## CAMK1 – Calcium/calmodulin dependent protein kinase I, Chlorocebus sabaeus

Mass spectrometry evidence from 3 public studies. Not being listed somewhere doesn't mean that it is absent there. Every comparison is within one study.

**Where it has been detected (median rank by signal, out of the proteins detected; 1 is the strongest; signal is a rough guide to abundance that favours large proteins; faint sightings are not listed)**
  Vero E6 cells | no. 2100 of 5100 (2 studies, 2000 to 2100)
  Vero E6 cells (Chlorocebus sabaeus with Severe acute respiratory syndrome coronavirus 2) | no. 2200 of 5200 (2 studies, 1900 to 2500)
  COS-7 cells | no. 4900 of 7900 (1 study)